Mus musculus Pon1 Serum paraoxonase/arylesterase 1 [P52430]

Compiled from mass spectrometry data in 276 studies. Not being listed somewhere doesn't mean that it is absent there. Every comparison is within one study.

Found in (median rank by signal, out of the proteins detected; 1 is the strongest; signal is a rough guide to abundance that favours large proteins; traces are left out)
- ascites — no. 67 of 1500 (2 studies, 52 to 82)
- blood plasma — no. 50 of 440 (19 studies, middle half 40 to 76)
- synovial fluid — no. 150 of 2000 (1 study)
- blood serum — no. 65 of 350 (7 studies, 46 to 120)
- afferent mesenteric lymph — no. 68 of 330 (1 study)
- hepatocytes — no. 260 of 3900 (5 studies, 140 to 850)
- efferent mesenteric lymph — no. 82 of 350 (1 study)
- blood plasma (Mus musculus with Candida albicans) — no. 100 of 450 (1 study)
- primary hepatocytes — no. 420 of 4900 (2 studies, 390 to 440)
- liver — no. 440 of 4500 (95 studies, middle half 330 to 640)
- peritoneal fluid — no. 100 of 160 (1 study)
- subcutaneous white adipose tissue — no. 750 of 6100 (3 studies, 660 to 870)
- cerebrospinal fluid — no. 380 of 1500 (6 studies, 280 to 490)
- lung — no. 780 of 5000 (21 studies, middle half 450 to 980)
- bloodstream-form parasites (Trypanosoma brucei brucei with Mus musculus) — no. 920 of 5300 (1 study)
- bronchoalveolar lavage fluid — no. 550 of 1900 (2 studies, 300 to 800)
- brain interstitial fluid — no. 290 of 510 (1 study)
- gonadal adipose tissue — no. 1000 of 6400 (1 study)
- liver-recruited macrophages — no. 930 of 4600 (1 study)
- alveolar type 2 cells — no. 1000 of 3700 (1 study)
- adipose tissue — no. 1300 of 6500 (1 study)
- saliva — no. 890 of 2700 (1 study)
- trachea — no. 620 of 1300 (1 study)
- subcutaneous adipose tissue — no. 1400 of 6200 (2 studies, 1300 to 1600)
- urine — no. 860 of 2000 (1 study)
- back skin dermis — no. 910 of 1900 (1 study)
- sciatic nerve — no. 1700 of 6400 (5 studies, 1300 to 3000)
- visceral adipose tissue — no. 1700 of 6300 (2 studies)
- gonadal white adipose tissue — no. 710 of 1000 (1 study)
- brown adipose tissue — no. 1500 of 4600 (9 studies, middle half 980 to 1600)
- epididymal white adipose tissue — no. 1700 of 5500 (4 studies, 960 to 2000)
- thoracic aorta — no. 2100 of 7900 (1 study)
- retina — no. 1600 of 4500 (10 studies, middle half 1400 to 2200)
- heart left ventricle — no. 1800 of 5100 (1 study)
- aorta — no. 1600 of 4200 (2 studies, 580 to 2700)
- cecal contents (microbial community with Mus musculus) — no. 1200 of 1800 (1 study)
- heart — no. 1900 of 4400 (15 studies, middle half 1200 to 2300)
- left ventricle — no. 1900 of 4600 (5 studies, 1000 to 2600)
- neural retina — no. 2300 of 6200 (2 studies, 1800 to 2800)
- neuroblastoma tumor — no. 2700 of 8200 (2 studies, 2100 to 3200)
- lung tumor — no. 2100 of 5000 (2 studies, 1500 to 2700)
- ovary — no. 2700 of 6900 (2 studies, 2200 to 3200)
- liver sinusoidal endothelial cells — no. 2700 of 6500 (1 study)
- heart infarct border zone — no. 1800 of 2900 (1 study)
- bone marrow — no. 3000 of 7600 (2 studies, 2800 to 3100)
- right atrium — no. 2600 of 5500 (2 studies, 2300 to 2900)
- left atrium — no. 2500 of 5300 (2 studies, 2200 to 2800)
- alveolar macrophages — no. 2300 of 4000 (1 study)
- gonadal white adipocytes — no. 3200 of 7600 (1 study)
- skeletal muscle — no. 2500 of 4600 (5 studies, 1300 to 4500)
- brain endothelial cells — no. 3200 of 7200 (1 study)
- colon epithelial cells — no. 3300 of 7700 (1 study)
- mammary xenograft tumor (Homo sapiens with Mus musculus) — no. 3500 of 8100 (1 study)
- skin — no. 2900 of 5500 (2 studies, 1200 to 4600)
- right ventricle — no. 2800 of 4900 (3 studies, 1300 to 3200)
- spleen — no. 3600 of 8100 (7 studies, 3100 to 4400)
- paw skin — no. 3300 of 6900 (2 studies, 3100 to 3600)
- cardiomyocytes — no. 3000 of 5500 (1 study)
- kidney — no. 3100 of 5900 (11 studies, middle half 2300 to 3700)
- quadriceps muscle — no. 2800 of 4700 (2 studies, 2200 to 3400)
- submandibular gland — no. 2700 of 3900 (1 study)
- diaphragm — no. 3400 of 6100 (1 study)
- soleus muscle — no. 3100 of 4600 (2 studies, 2800 to 3400)
- testis — no. 4600 of 9600 (2 studies, 4100 to 5100)
- stomach — no. 4200 of 7700 (1 study)
- pancreas — no. 4200 of 7400 (2 studies, 4100 to 4300)
- hypothalamus — no. 4100 of 6300 (3 studies, 3900 to 4900)
- embryonic fibroblasts — no. 5000 of 8800 (1 study)
- dorsal root ganglion — no. 5000 of 8800 (2 studies, 4000 to 6100)
- colon — no. 5300 of 8700 (2 studies, 4400 to 6200)
- lung fibroblasts — no. 4800 of 7100 (1 study)
- brain — no. 6700 of 9700 (2 studies, 6500 to 6900)

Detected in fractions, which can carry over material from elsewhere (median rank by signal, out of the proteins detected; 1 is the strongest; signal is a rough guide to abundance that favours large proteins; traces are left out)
- blood serum, HDL — no. 31 of 610 (1 study)
- lung, extracellular vesicles — no. 70 of 2600 (1 study)
- blood serum, LDL — no. 33 of 400 (1 study)
- blood serum, depleted of abundant proteins — no. 46 of 760 (4 studies, 43 to 70)
- blood plasma, extracellular vesicles — no. 100 of 1500 (3 studies, 60 to 340)
- blood serum, chylomicrons — no. 49 of 320 (1 study)
- blood serum, glycoprotein enrichment — no. 73 of 600 (1 study)
- primary hepatocytes, culture medium — no. 210 of 2900 (1 study)
- liver, cytoplasm — no. 330 of 6600 (1 study)
- blood serum, VLDL — no. 160 of 960 (1 study)
- liver, nuclear extract — no. 490 of 6500 (1 study)
- lung, integral membranes — no. 360 of 2200 (1 study)
- primary hepatocytes, insoluble fraction — no. 360 of 2200 (1 study)
- liver, mitochondria — no. 350 of 1900 (6 studies, 180 to 410)
- liver, nucleus — no. 440 of 2800 (1 study)
- retina photoreceptor segments, photoreceptor segments — no. 490 of 3000 (1 study)
- lung, soluble fraction — no. 440 of 1900 (1 study)
- lung, insoluble fraction — no. 510 of 2000 (1 study)
- retina, membranes — no. 760 of 4200 (1 study)
- liver, membranes — no. 720 of 3500 (1 study)
- lung, nuclear extract — no. 1300 of 7400 (1 study)
- liver, post-nuclear supernatant — no. 1000 of 3800 (1 study)
- heart left ventricle, soluble fraction — no. 1100 of 3800 (1 study)

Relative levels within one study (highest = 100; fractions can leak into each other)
- right atrium 100, left atrium 71, right ventricle 32, left ventricle 22
- liver 100, brain 8, kidney 6
- lung 100
- liver 100, kidney 11, brain 9
- liver 100, lung 41, subcutaneous white adipose tissue 30, gonadal adipose tissue 19, down to spleen 3
- sciatic nerve 100, paw skin 32, dorsal root ganglion 24, dorsal spinal cord 10

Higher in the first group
- high-fat diet vs regular chow diet, 6 months [aorta of Ldlr-deficient mice]: 1.9× (n=4)
- high-fat diet vs chow diet, both without exercise [blood plasma of male C57BL/6J mice]: 1.7× (n=11)
- Apoa5 knockout vs wild type [VLDL isolated by ultracentrifugation from pooled blood plasma of fasted C57BL/6 mice]: 3.3× (n=4)
- adenine-induced chronic kidney disease vs control diet, both vehicle-treated [tibial bone marrow of adult male C57BL/6JCrl mice]: 1.8× (n=5)
- high-fat diet vs normal chow diet [interscapular brown adipose tissue of mice]: 1.3× (n=4)
- diet-induced obesity (high-fat diet) vs normal chow control [brown adipose tissue of adult male C57BL/6J mice]: 1.7× (n=6)
- wild-type C. rodentium-attached cells (6 dpi) vs uninfected [EpCAM+ colonic epithelial cells sorted from distal colon of C57BL/6 mice]: 2.1× (n=3)
- CRM12 C. rodentium-attached cells (6 dpi) vs uninfected [EpCAM+ colonic epithelial cells sorted from distal colon of C57BL/6 mice]: 1.5× (n=3)
- C. rodentium-attached vs non-attached cells, wild-type infection at 6 dpi [EpCAM+ colonic epithelial cells sorted from distal colon of C57BL/6 mice]: 1.8× (n=3)
- C. rodentium-attached vs non-attached cells, CRM12 infection at 6 dpi [EpCAM+ colonic epithelial cells sorted from distal colon of C57BL/6 mice]: 1.7× (n=3)
- wild-type Citrobacter rodentium infection vs uninfected [intestinal epithelial cells isolated from the colon of mice]: 1.6× (n=2)
- Mycobacterium tuberculosis infection (MOI 5, 24 h) vs uninfected [J774.2 mouse macrophage cells]: 2× (n=3)
- NPLC0393 vs no NPLC0393, both with CCl4 [liver of male C57BL/6 mice]: 1.6× (n=3)
- NRF1 knockout vs control [liver of adult C57BL/6 mice]: 2.1× (n=12)
- high-fat diet alternating with ketogenic diet vs high-fat diet alone [liver of adult male C57BL/6J mice]: 1.5× (n=2)
- polypharmacy vs untreated control [liver of aged male C57BL/6J mice]: 1.6× (n=8)
- cerulein-induced acute pancreatitis vs sham [pancreas of mice]: 3.1× (n=6)
- treated vs untreated [proximal colon of mice]: 1.9× (n=8)
- Pkp2 conditional knockout vs control [right ventricle of mice]: 1.5× (n=5)
- proximal tubule megalin deletion vs Cre-negative control, before cardiac arrest and CPR [24 h urine collections from adult LRP2(fl/fl);apoE-Cre mice]: 3.3× (n=2)

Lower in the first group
- obese vs lean mice, ultracentrifugation-isolated AdEVs [adipocyte-derived extracellular vesicles from epididymal white adipose tissue of male C57BL/6J mice, isolated by ultracentrifugation]: 2.8× (n=4)
- Candida albicans infection vs naive, in wild-type mice [blood plasma of C57BL/6J wild-type mice]: 4.8× (n=6)
- yeast infection (72 h) vs naive, in wild-type mice [blood plasma of 8-week-old C57BL/6J wild-type mice]: 4.8× (n=6)
- 12 days after Trypanosoma brucei brucei infection vs before infection, in control Black mice [blood plasma of C57BL/6 (Black) mice]: 1.8× (n=3)
- 12 days after Trypanosoma brucei brucei infection vs before infection, in haptoglobin-knockout mice [blood plasma of haptoglobin-knockout mice]: 1.5× (n=3)
- malaria-associated ARDS at 7 days post-infection vs uninfected control [serum of adult male DBA/2 mice]: 3× (n=4)
- malaria-associated ARDS at 9 days post-infection vs uninfected control [serum of adult male DBA/2 mice]: 2.3× (n=4)
- malaria-associated ARDS at 7 days post-infection vs uninfected control [DTT/ACN-treated serum of adult male DBA/2 mice]: 2.9× (n=4)
- malaria-associated ARDS at 9 days post-infection vs uninfected control [DTT/ACN-treated serum of adult male DBA/2 mice]: 4.1× (n=4); this study has 2 more such comparisons
- Emc3 knockout vs floxed control [brown adipose tissue of mice]: 1.7× (n=3)
- Hpb infection (day 14) vs naive, in mast cell ST2 cKO mice [duodenum of adult MCPT5Cre x ST2f/f mast cell ST2 conditional knockout mice]: 1.8× (n=4)
- 4 weeks high-fat diet then 4 weeks chow vs 8 weeks regular chow [epididymal visceral white adipose tissue of mice]: 3.1× (n=5)
- heterozygous Chchd10 mutant knock-in vs wild type [heart tissue of mice]: 1.5× (n=4)
- AAV wild-type Rbm20 vs PBS, in wild-type mice [hearts of mice]: 1.6× (n=4)
- DEN-induced tumor vs saline-treated liver [mitochondria isolated from liver of adult C3H/HeJ mice]: 4.8× (n=8)
- DEN-induced tumor vs nontumor tissue of DEN-treated mice [mitochondria isolated from liver of adult C3H/HeJ mice]: 3.8× (n=9)
- Apc/Smad4 intestinal cancer cachexia vs wild-type littermates, females [liver of C57BL/6N-background mice]: 1.7× (n=2)
- Apc/Smad4 intestinal cancer cachexia vs wild-type littermates, males [liver of C57BL/6N-background mice]: 1.6× (n=2)
- SEKI melanoma xenograft cachexia vs tumour-free controls, females [liver of BALB/c nude mice]: 2.3× (n=2)
- SEKI melanoma xenograft cachexia vs tumour-free controls, males [liver of BALB/c nude mice]: 2× (n=2)
- CDAHFD vs regular chow [liver of mice]: 1.7× (n=6)
- CCl4 vs olive oil control [liver of male C57BL/6 mice]: 1.5× (n=3)
- hepatocyte Tsc1 knockout vs wild type [livers of adult female mice after 24 h fasting]: 1.6× (n=4)
- hepatocyte Tsc1 knockout with RagA GTP vs wild type [livers of adult female mice after 24 h fasting]: 2.5× (n=4)
- high-fat diet vs regular chow diet, 6 months [liver of Ldlr-deficient mice]: 2.6× (n=6)
- liver-specific Lonp1 knockout vs wild type [liver of mice]: 1.9× (n=3)
- C26 tumour-bearing cachexia vs PBS control, both vehicle-treated [liver of adult male CD2F1 mice]: 1.5× (n=4)
- high-fat diet vs normal chow diet [liver of mice]: 1.6× (n=8)
- Nedd4-2 conditional knockout vs control, both on vehicle food [lungs of adult mice with doxycycline-inducible Nedd4-2 deletion in lung epithelial cells and littermate controls]: 2.2× (n=8)
- bleomycin-induced fibrosis at day 28 vs healthy day 0 [lung tissue of mice]: 1.8× (n=4)
- bleomycin vs saline, in Vcan heterozygous mice [lung tissue of mice]: 2.7× (n=3)
- bleomycin (21 days) vs PBS, in wild type [lung of adult C57BL/6J mice]: 1.8× (n=3)
- 32 °C vs 37 °C, both in 350 mOsm/l medium [quiescent primary lung fibroblasts from mice, grown to confluence in culture]: 1.8× (n=2)
- imiquimod with vehicle gel vs vehicle gel only [back skin of adult mice]: 1.5× (n=6)
- cold (5 °C) vs thermoneutral (30 °C), 3 weeks [subcutaneous white adipose tissue of male C57BL/6J mice]: 1.9× (n=5)

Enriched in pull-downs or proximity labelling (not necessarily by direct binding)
- anti-GR pull-down vs IgG pull-down, in wild-type cells [anti-GR ChIP pull-downs from mouse embryonic fibroblasts]: quantified only in wild-type GR (n=3)
- anti-Z-AAT immunoprecipitation in PiZ mice vs in wild-type mice [anti-human alpha-1 antitrypsin immunoprecipitates from livers of male C57BL/6J mice]: quantified only in AAT IP PiZ (n=4)
- anti-PRDM9 antibody IP vs rabbit serum mock IP [immunoprecipitates from nuclear extracts of mouse testis]: quantified only in anti-PRDM9 IP (n=3)

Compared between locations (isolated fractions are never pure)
- dorsal spinal cord vs dorsal root ganglia [Mus musculus]: 2.3× lower (n=6)
- kidney vs liver, ZT4 [Mus musculus nuclear extract]: 17× lower (n=3)
- kidney vs liver, ZT7 [Mus musculus nuclear extract]: 20× lower (n=3)
- kidney vs liver, ZT10 [Mus musculus nuclear extract]: 23× lower (n=3)
- left atrium vs left ventricle [heart tissue of mice]: 3.3× higher (n=3)
- lobule layer 8 vs lobule layer 1 [hepatocytes sorted by CD73 and E-cadherin from mouse liver]: 7.1× lower (n=5)
- liver vs brain [Mus musculus]: 13× higher (n=2)
- pericentric heterochromatin vs whole nuclei, liver [Mus musculus liver]: 23× lower (n=3)
- liver vs brain [Mus musculus]: 11× higher (n=2)
- lung vs kidney [Mus musculus]: quantified only in lung (n=3)
- lung vs liver [Mus musculus membranes]: 1.8× higher (n=3)
- lung vs liver, ZT7 [Mus musculus nuclear extract]: 1.7× lower (n=3)
- lung vs liver, ZT10 [Mus musculus nuclear extract]: 4× lower (n=3)
- outer nuclear layer vs photoreceptor segments, in control mice [Mus musculus]: 39× lower (n=6)
- right atrium vs right ventricle [heart tissue of mice]: 2.8× higher (n=3)